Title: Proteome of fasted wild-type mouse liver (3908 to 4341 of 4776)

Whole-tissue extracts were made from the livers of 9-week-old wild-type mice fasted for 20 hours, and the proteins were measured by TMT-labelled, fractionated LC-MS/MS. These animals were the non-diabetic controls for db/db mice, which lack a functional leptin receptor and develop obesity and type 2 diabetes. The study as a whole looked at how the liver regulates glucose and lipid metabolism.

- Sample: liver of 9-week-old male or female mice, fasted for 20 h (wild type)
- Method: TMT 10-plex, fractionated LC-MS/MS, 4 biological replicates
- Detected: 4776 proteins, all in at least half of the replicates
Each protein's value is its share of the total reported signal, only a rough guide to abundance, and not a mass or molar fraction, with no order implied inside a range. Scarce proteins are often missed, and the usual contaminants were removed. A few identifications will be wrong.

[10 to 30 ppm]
Gene name,Name
A2m,Alpha-2-macroglobulin-P
Aatf,Protein AATF
Acsl3,Fatty acid CoA ligase Acsl3
Actr10,Actin-related protein 10
Adipor2,Adiponectin receptor protein 2
Ago1,Protein argonaute-1
AI182371,Expressed sequence AI182371
Alg5,Dolichyl-phosphate beta-glucosyltransferase
Alg9,"Alpha-1,2-mannosyltransferase ALG9"
Alkbh7,"Alpha-ketoglutarate-dependent dioxygenase alkB homolog 7, mitochondrial"
Amy2a5,Pancreatic alpha-amylase 2a5
Anp32e,Acidic leucine-rich nuclear phosphoprotein 32 family member E
Ap1s1,AP-1 complex subunit sigma-1A
Ap3s1,AP-3 complex subunit sigma-1
Apoc2,Apolipoprotein C-II
Arfgap3,ADP-ribosylation factor GTPase-activating protein 3
Arhgef11,Rho guanine nucleotide exchange factor (GEF) 11
Arhgef5,Rho guanine nucleotide exchange factor 5
Arid1a,AT-rich interactive domain-containing protein 1A
Armc10,Armadillo repeat-containing protein 10
Arsa,Arylsulfatase A
Asb13,Ankyrin repeat and SOCS box protein 13
Ascc2,Activating signal cointegrator 1 complex subunit 2
Ate1,Arginyl-tRNA--protein transferase 1
Atxn3,Ataxin-3
B4gat1,"Beta-1,4-glucuronyltransferase 1"
Baz1b,Tyrosine-protein kinase BAZ1B
Bloc1s3,Biogenesis of lysosome-related organelles complex 1 subunit 3
Bnip3,BCL2/adenovirus E1B 19 kDa protein-interacting protein 3
C1ra,Complement C1r-A subcomponent
Cadm1,Cell adhesion molecule 1
Camsap3,Calmodulin-regulated spectrin-associated protein 3
Capg,Macrophage-capping protein
Carnmt1,Carnosine N-methyltransferase
Cavin1,Caveolae-associated protein 1
Cavin3,Caveolae-associated protein 3
Ccdc127,Coiled-coil domain-containing protein 127
Ccdc91,Coiled-coil domain-containing protein 91
Cd14,Monocyte differentiation antigen CD14
Cd163,Scavenger receptor cysteine-rich type 1 protein M130
Cdc42bpg,Serine/threonine-protein kinase MRCK gamma
Cdc42ep1,Cdc42 effector protein 1
Cdk11b,Cyclin-dependent kinase 11B
Cds2,Phosphatidate cytidylyltransferase 2
Cers2,Ceramide synthase 2
Cfhr2,Complement factor H-related 2
Chd1l,Chromodomain-helicase-DNA-binding protein 1-like
Chil3,Chitinase-like protein 3
Chmp3,Charged multivesicular body protein 3
Ciao2a,Cytosolic iron-sulfur assembly component 2A
Ciao3,Cytosolic iron-sulfur assembly component 3
Clic5,Chloride intracellular channel protein 5
Cln5,Bis(monoacylglycero)phosphate synthase CLN5
Clptm1,Putative lipid scramblase CLPTM1
Cnn1,Calponin-1
Cnot6l,CCR4-NOT transcription complex subunit 6-like
Cnot9,CCR4-NOT transcription complex subunit 9
Cnp,"2',3'-cyclic-nucleotide 3'-phosphodiesterase"
COA4,"Cytochrome c oxidase assembly factor 4 homolog, mitochondrial"
Cog1,Conserved oligomeric Golgi complex subunit 1
Colec12,Collectin-12
Commd5,COMM domain-containing protein 5
Commd9,COMM domain-containing protein 9
Coq4,"Ubiquinone biosynthesis protein COQ4 homolog, mitochondrial"
Coro2b,Coronin-2B
Cox14,Cytochrome c oxidase assembly protein COX14
Cox15,Heme A synthase COX15
Cpd,Carboxypeptidase D
Csf1r,Macrophage colony-stimulating factor 1 receptor
Cstf2t,Cleavage stimulation factor subunit 2 tau variant
Cstf3,Cleavage stimulation factor subunit 3
Cuta,Protein CutA
Cyb5d2,Neuferricin
Cyb5r1,NADH-cytochrome b5 reductase 1
Cyfip2,Cytoplasmic FMR1-interacting protein 2
Cyp4b1,Cytochrome P450 4B1
Cyp4f17,"Cytochrome P450, family 4, subfamily f, polypeptide 17"
D17h6s53e,Uncharacterized protein C6orf47 homolog
Dapk3,Death-associated protein kinase 3
Dctpp1,dCTP pyrophosphatase 1
Ddo,D-aspartate oxidase
Dffa,DNA fragmentation factor subunit alpha
Dnajb1,DnaJ homolog subfamily B member 1
Dnajc25,DnaJ homolog subfamily C member 25
Dock2,Dedicator of cytokinesis protein 2
Dock4,Dedicator of cytokinesis protein 4
Dpep1,Dipeptidase 1
Dvl2,Segment polarity protein dishevelled homolog DVL-2
Dynll1,"Dynein light chain 1, cytoplasmic"
Dynlt3,Dynein light chain Tctex-type 3
Ebna1bp2,Probable rRNA-processing protein EBP2
Eef2k,Eukaryotic elongation factor 2 kinase
Eepd1,Endonuclease/exonuclease/phosphatase family domain-containing protein 1
Eif4e2,Eukaryotic translation initiation factor 4E type 2
Eif4e3,Eukaryotic translation initiation factor 4E type 3
Elmo2,Engulfment and cell motility protein 2
Elmo3,Engulfment and cell motility protein 3
Elp4,Elongator complex protein 4
Elp5,Elongator complex protein 5
Eml3,Echinoderm microtubule-associated protein-like 3
Enpp4,Bis(5'-adenosyl)-triphosphatase enpp4
Etv6,Transcription factor ETV6
Eva1a,Protein eva-1 homolog A
Evl,Ena/VASP-like protein
Exoc5,Exocyst complex component 5
Exosc3,Exosome complex component RRP40
Faim,Fas apoptotic inhibitory molecule 1
Fam8a1,"Family with sequence similarity 8, member A1"
Fat1,FAT atypical cadherin 1
Fbln1,Fibulin-1
Fbxo7,F-box only protein 7
Fbxw9,F-box and WD-40 domain protein 9
Fhip2a,FHF complex subunit HOOK interacting protein 2A
Fmc1,Protein FMC1 homolog
Fnbp1,Formin-binding protein 1
Fpgs,"Folylpolyglutamate synthase, mitochondrial"
Gabarapl2,Gamma-aminobutyric acid receptor-associated protein-like 2
Gde1,Glycerophosphodiester phosphodiesterase 1
Gdpgp1,GDP-D-glucose phosphorylase 1
Gemin5,Gem-associated protein 5
Ggh,Gamma-glutamyl hydrolase
Glce,D-glucuronyl C5-epimerase
Gm5478,Predicted pseudogene 5478
Gpc4,Glypican-4
Gpkow,G-patch domain and KOW motifs-containing protein
Grcc10,Protein C10
Gtf2h4,General transcription factor IIH subunit 4
Gtf3c1,General transcription factor 3C polypeptide 1
Gucy1a1,Guanylate cyclase soluble subunit alpha-1
Gucy1b1,Guanylate cyclase soluble subunit beta-1
H2-D1,"H-2 class I histocompatibility antigen, D-P alpha chain"
H3c1,Histone H3.1
Herc1,HECT and RLD domain-containing E3 ubiquitin protein ligase family member 1
Hmgb2,High mobility group protein B2
Hnf1a,Hepatocyte nuclear factor 1-alpha
Hook2,Protein Hook homolog 2
Hspb1,Heat shock protein beta-1
Hypk,Huntingtin-interacting protein K
Ifi27l2b,Interferon alpha-inducible protein 27-like protein 2B
Ifnar2,Interferon alpha/beta receptor 2
Ighmbp2,DNA-binding protein SMUBP-2
Ighv5-6,Immunoglobulin heavy variable 5-6
Igkv12-44,Immunoglobulin kappa variable 12-44
Il1rap,Interleukin-1 receptor accessory protein
Inf2,Inverted formin-2
IntS13,Integrator complex subunit 13
Ints7,Integrator complex subunit 7
Ipo9,Importin-9
Irf9,Interferon regulatory factor 9
Irgm2,Immunity-related GTPase family M protein 2
Jak1,Tyrosine-protein kinase JAK1
Kdm2a,Lysine-specific demethylase 2A
Kif1c,Kinesin-like protein KIF1C
Kif3a,Kinesin-like protein KIF3A
Kifbp,KIF-binding protein
Kpna4,Importin subunit alpha-3
Krt20,"Keratin, type I cytoskeletal 20"
Krt7,"Keratin, type II cytoskeletal 7"
Lage3,EKC/KEOPS complex subunit Lage3
Lamtor3,Ragulator complex protein LAMTOR3
Lcat,Phosphatidylcholine-sterol acyltransferase
Lemd2,LEM domain-containing protein 2
Lig3,DNA ligase 3
Limd2,LIM domain-containing protein 2
Lipe,Hormone-sensitive lipase
Lipt1,"Lipoyl amidotransferase LIPT1, mitochondrial"
Lmbrd1,Lysosomal cobalamin transport escort protein LMBD1
Lmbrd2,G-protein coupled receptor-associated protein LMBRD2
Lnpep,Leucyl-cystinyl aminopeptidase
Lratd2,LRAT domain-containing 1
Lsm14a,Protein LSM14 homolog A
Lsm2,U6 snRNA-associated Sm-like protein LSm2
Ltn1,E3 ubiquitin-protein ligase listerin
Lyrm2,LYR motif-containing protein 2
Magix,PDZ domain-containing protein MAGIX
Man1a2,"Mannosyl-oligosaccharide 1,2-alpha-mannosidase IB"
Mapkapk2,MAP kinase-activated protein kinase 2
Meak7,MTOR-associated protein MEAK7
Met,Hepatocyte growth factor receptor
Mettl27,Methyltransferase-like 27
Mettl3,N(6)-adenosine-methyltransferase catalytic subunit METTL3
Mfap1b,Microfibrillar-associated protein 1B
Micu1,"Calcium uptake protein 1, mitochondrial"
Mif4gd,MIF4G domain-containing protein
Mink1,Misshapen-like kinase 1
Mlkl,Mixed lineage kinase domain-like protein
Mlst8,Target of rapamycin complex subunit LST8
Mlx,Max-like protein X
Mlxipl,Carbohydrate-responsive element-binding protein
Mmgt1,ER membrane protein complex subunit 5
Mrfap1,MORF4 family-associated protein 1
Mrpl28,Large ribosomal subunit protein bL28m
Mrpl33,Large ribosomal subunit protein bL33m
Mrpl9,Large ribosomal subunit protein bL9m
Mterf2,"Transcription termination factor 2, mitochondrial"
Mtg1,Mitochondrial ribosome-associated GTPase 1
Mthfs,5-formyltetrahydrofolate cyclo-ligase
Mtmr10,Myotubularin-related protein 10
Mtnd4,NADH-ubiquinone oxidoreductase chain 4
Mtx3,Metaxin
Mup6,Major urinary protein 6
Mvb12a,Multivesicular body subunit 12A
Myh15,"Myosin, heavy chain 15"
Myl9,Myosin regulatory light polypeptide 9
Mylk2,"Myosin light chain kinase 2, skeletal/cardiac muscle"
Myo1e,Unconventional myosin-Ie
Naa30,N-alpha-acetyltransferase 30
Naaa,N-acylethanolamine-hydrolyzing acid amidase
Nap1l1,Nucleosome assembly protein 1-like 1
Nars2,Asparaginyl-tRNA synthetase
Ncbp3,Nuclear cap-binding protein subunit 3
Ncor2,Nuclear receptor corepressor 2
Ndufa11,NADH dehydrogenase [ubiquinone] 1 alpha subcomplex subunit 11
Ndufaf4,NADH dehydrogenase [ubiquinone] 1 alpha subcomplex assembly factor 4
Nelfe,Negative elongation factor E
Nemf,Ribosome quality control complex subunit NEMF
Nfic,Nuclear factor 1 C-type
Nmnat1,Nicotinamide/nicotinic acid mononucleotide adenylyltransferase 1
Nop10,H/ACA ribonucleoprotein complex subunit 3
Nop9,Nucleolar protein 9
Notch2,Neurogenic locus notch homolog protein 2
Nptn,Neuroplastin
Nr2f6,Nuclear receptor subfamily 2 group F member 6
Nrbf2,Nuclear receptor-binding factor 2
Nt5dc1,5'-nucleotidase domain-containing protein 1
Ntpcr,Cancer-related nucleoside-triphosphatase homolog
Nubp1,Cytosolic Fe-S cluster assembly factor NUBP1
Nup37,Nucleoporin Nup37
Nup62,Nuclear pore glycoprotein p62
Nxt2,NTF2-related export protein 2
Orm2,Alpha-1-acid glycoprotein 2
Otud4,OTU domain-containing protein 4
P01644,Ig kappa chain V-V region HP R16.7
P01896,"H-2 class I histocompatibility antigen, alpha chain"
Pak4,Serine/threonine-protein kinase PAK 4
Paxbp1,PAX3- and PAX7-binding protein 1
Pbdc1,Protein PBDC1
Pcf11,Pre-mRNA cleavage complex 2 protein Pcf11
Pde3b,"cGMP-inhibited 3',5'-cyclic phosphodiesterase 3B"
Pde4dip,Myomegalin
Pds5a,Sister chromatid cohesion protein PDS5 homolog A
Pelp1,"Proline-, glutamic acid- and leucine-rich protein 1"
Pex11b,Peroxisomal membrane protein 11B
Pex39,Peroxisomal biogenesis factor 39
Pf4,Platelet factor 4
Pfdn2,Prefoldin subunit 2
Pfdn5,Prefoldin subunit 5
Pglyrp2,N-acetylmuramoyl-L-alanine amidase
Phactr4,Phosphatase and actin regulator 4
Phaf1,Phagosome assembly factor 1
Phf2,Lysine-specific demethylase PHF2
Phldb1,Pleckstrin homology-like domain family B member 1
Phospho1,Phosphoethanolamine/phosphocholine phosphatase
Pigs,GPI-anchor transamidase component PIGS
Pkn2,Serine/threonine-protein kinase N2
Plcg2,"1-phosphatidylinositol 4,5-bisphosphate phosphodiesterase gamma-2"
Plekhg3,Pleckstrin homology domain-containing family G member 3
Plod3,Multifunctional procollagen lysine hydroxylase and glycosyltransferase LH3
Plxnb1,Plexin-B1
Polr1c,DNA-directed RNA polymerases I and III subunit RPAC1
Polr2e,"DNA-directed RNA polymerases I, II, and III subunit RPABC1"
Ppp1cb,Serine/threonine-protein phosphatase PP1-beta catalytic subunit
Ppp1r11,E3 ubiquitin-protein ligase PPP1R11
Ppp1r12c,Protein phosphatase 1 regulatory subunit 12C
Ppp2cb,Serine/threonine-protein phosphatase 2A catalytic subunit beta isoform
Ppp2r5a,Serine/threonine-protein phosphatase 2A 56 kDa regulatory subunit alpha isoform
Ppp3cb,Serine/threonine-protein phosphatase 2B catalytic subunit beta isoform
Ppp4r2,Serine/threonine-protein phosphatase 4 regulatory subunit 2
Prcc,Papillary Renal Cell carcinoma (Translocation-associated)
Prkab1,5'-AMP-activated protein kinase subunit beta-1
Proz,Vitamin K-dependent protein Z
Prpf39,Pre-mRNA-processing factor 39
Psd3,PH and SEC7 domain-containing protein 3
Psmd10,26S proteasome non-ATPase regulatory subunit 10
Psph,Phosphoserine phosphatase
Ptgr1,Prostaglandin reductase 1
Ptprk,Receptor-type tyrosine-protein phosphatase kappa
Ptrhd1,Putative peptidyl-tRNA hydrolase PTRHD1
Pts,6-pyruvoyl tetrahydrobiopterin synthase
Pus10,tRNA pseudouridine synthase Pus10
Pxmp4,Peroxisomal membrane protein 4
Pygm,"Glycogen phosphorylase, muscle form"
Qrich1,Transcriptional regulator QRICH1
Rab24,Ras-related protein Rab-24
Rabep2,Rab GTPase-binding effector protein 2
Rabgap1,Rab GTPase-activating protein 1
Rac2,Ras-related C3 botulinum toxin substrate 2
Rad50,DNA repair protein RAD50
Ranbp9,Ran-binding protein 9
Rap1b,Ras-related protein Rap-1b
Rap2c,Ras-related protein Rap-2c
Rassf8,Ras association domain-containing protein 8
Rbbp5,Retinoblastoma-binding protein 5
Rbm12,RNA-binding protein 12
Rbm28,RNA-binding protein 28
Rchy1,RING finger and CHY zinc finger domain-containing protein 1
Rdh16,Retinol dehydrogenase 16
Rhob,Rho-related GTP-binding protein RhoB
Rhoc,Rho-related GTP-binding protein RhoC
Rmc1,Regulator of MON1-CCZ1 complex
Rnf2,E3 ubiquitin-protein ligase RING2
Rnf31,E3 ubiquitin-protein ligase RNF31
Rnf7,RING-box protein 2
Rplp1,Large ribosomal subunit protein P1
Rps27l,Small ribosomal subunit protein eS27-like
Rps6ka3,Ribosomal protein S6 kinase alpha-3
Rragc,Ras-related GTP-binding protein C
RtcA,RNA 3'-terminal phosphate cyclase
Rtn3,Reticulon-3
Rwdd4,RWD domain-containing protein 4
Scaf1,"Splicing factor, arginine/serine-rich 19"
Scd1,Acyl-CoA desaturase 1
Scyl3,Protein-associating with the carboxyl-terminal domain of ezrin
Sdcbp,Syntenin-1
Sdhaf1,"Succinate dehydrogenase assembly factor 1, mitochondrial"
Sdhc,"Succinate dehydrogenase cytochrome b560 subunit, mitochondrial"
Selenow,Selenoprotein W
Serpinb6b,NK13
Sf3b4,Splicing factor 3B subunit 4
Sgsh,Heparan N-sulfatase
Sh3bp1,SH3 domain-binding protein 1
Shank3,SH3 and multiple ankyrin repeat domains protein 3
Shroom1,Protein Shroom1
Sigirr,Single Ig IL-1-related receptor
Sipa1,Signal-induced proliferation-associated protein 1
Sirt4,"NAD-dependent protein lipoamidase sirtuin-4, mitochondrial"
Slc16a1,Monocarboxylate transporter 1
Slc1a2,Excitatory amino acid transporter 2
Slc22a23,Solute carrier family 22 member 23
Slc25a46,Mitochondrial outer membrane protein SLC25A46
Slc27a1,Long-chain fatty acid transport protein 1
Slc2a9,"Solute carrier family 2, facilitated glucose transporter member 9"
Slc30a9,"Proton-coupled zinc antiporter SLC30A9, mitochondrial"
Slc7a6os,Probable RNA polymerase II nuclear localization protein SLC7A6OS
Smpd1,Sphingomyelin phosphodiesterase
Snrpc,U1 small nuclear ribonucleoprotein C
Spen,Msx2-interacting protein
Spg11,Spatacsin
Sptlc1,Serine palmitoyltransferase 1
Srp54,Signal recognition particle subunit SRP54
Stag2,Cohesin subunit SA-2
Stard7,"StAR-related lipid transfer protein 7, mitochondrial"
Stk3,Serine/threonine-protein kinase 3
Stk4,Serine/threonine-protein kinase 4
Strbp,Spermatid perinuclear RNA-binding protein
Strn,Striatin
Stx6,Syntaxin-6
Stx8,Syntaxin-8
Syne1,Nesprin-1
Synm,Synemin
Szt2,KICSTOR complex protein SZT2
Tamm41,"Phosphatidate cytidylyltransferase, mitochondrial"
Tbc1d2b,TBC1 domain family member 2B
Tbl1xr1,F-box-like/WD repeat-containing protein TBL1XR1
Tcn2,Transcobalamin-2
Tdrd7,Tudor domain-containing protein 7
Tefm,"Transcription elongation factor, mitochondrial"
Tgfb1i1,Transforming growth factor beta-1-induced transcript 1 protein
Them6,Protein THEM6
Thyn1,Thymocyte nuclear protein 1
Tmcc1,Transmembrane and coiled-coil domains protein 1
Tmem106b,Transmembrane protein 106B
Tmem126a,Transmembrane protein 126A
Tmem135,Transmembrane protein 135
Tmem41a,Transmembrane protein 41A
Tmf1,TATA element modulatory factor
Tmsb4x,Thymosin beta-4
Tnpo3,Transportin-3
Tns3,Tensin-3
Tom1l1,TOM1-like protein 1
Tomm22,Mitochondrial import receptor subunit TOM22 homolog
Tpk1,Thiamine pyrophosphokinase 1
Tpst2,Protein-tyrosine sulfotransferase 2
Trafd1,TRAF-type zinc finger domain-containing protein 1
Trim2,Tripartite motif-containing protein 2
Trim3,Tripartite motif-containing protein 3
Trim34a,E3 ubiquitin-protein ligase TRIM34A
Trim47,E3 ubiquitin-protein ligase TRIM47
Trim56,E3 ubiquitin-protein ligase TRIM56
Trip10,Cdc42-interacting protein 4
Trit1,tRNA dimethylallyltransferase
Trmt1,tRNA (guanine(26)-N(2))-dimethyltransferase
Trmu,Mitochondrial tRNA-specific 2-thiouridylase 1
Trrap,Transformation/transcription domain-associated protein
Tspan9,Tetraspanin-9
Tsr2,Pre-rRNA-processing protein TSR2 homolog
Ttc1,Tetratricopeptide repeat protein 1
Ttc32,Tetratricopeptide repeat protein 32
Tubb1,Tubulin beta-1 chain
Twf2,Twinfilin-2
Uba6,Ubiquitin-like modifier-activating enzyme 6
Ubac2,Ubiquitin-associated domain-containing protein 2
Ube3c,Ubiquitin-protein ligase E3C
Ubfd1,Ubiquitin domain-containing protein UBFD1
Ubl5,Ubiquitin-like protein 5
Uevld,Ubiquitin-conjugating enzyme E2 variant 3
Uhrf1bp1,UHRF1 (ICBP90)-binding protein 1
Uri1,Unconventional prefoldin RPB5 interactor
Usp25,Ubiquitin carboxyl-terminal hydrolase 25
Usp33,Ubiquitin carboxyl-terminal hydrolase 33
Usp45,Ubiquitin carboxyl-terminal hydrolase 45
Utp15,U3 small nucleolar RNA-associated protein 15 homolog
Vamp3,Vesicle-associated membrane protein 3
Vars2,"Valine--tRNA ligase, mitochondrial"
Vhl,von Hippel-Lindau disease tumor suppressor
Vkorc1l1,Vitamin K epoxide reductase complex subunit 1-like protein 1
Vmp1,Vacuole membrane protein 1
Vps33a,Vacuolar protein sorting-associated protein 33A
Vps39,Vam6/Vps39-like protein
Vps41,Vacuolar protein sorting-associated protein 41 homolog
Vsig4,V-set and immunoglobulin domain-containing 4
Wars2,"Tryptophan--tRNA ligase, mitochondrial"
Wdfy3,WD repeat and FYVE domain-containing protein 3
Wdr12,Ribosome biogenesis protein WDR12
Wdr3,WD repeat-containing protein 3
Wdr4,tRNA (guanine-N(7)-)-methyltransferase non-catalytic subunit WDR4
Wdr48,WD repeat-containing protein 48
Wdr7,WD repeat-containing protein 7
Wdr70,WD repeat-containing protein 70
Wdr75,WD repeat-containing protein 75
Wdr91,WD repeat-containing protein 91
Xiap,E3 ubiquitin-protein ligase XIAP
Xpot,Exportin-T
Ybx3,Y-box-binding protein 3
Ypel5,Protein yippee-like 5
Ythdc1,YTH domain-containing protein 1
Zbp1,Z-DNA-binding protein 1
Zcchc7,Zinc finger CCHC domain-containing protein 7
Zfp91,E3 ubiquitin-protein ligase ZFP91
Zftraf1,Zinc finger TRAF-type-containing protein 1
Znf48,Zinc finger protein 48
Znf524,Zinc finger protein 524
Znrd2,Protein ZNRD2
Zw10,Centromere/kinetochore protein zw10 homolog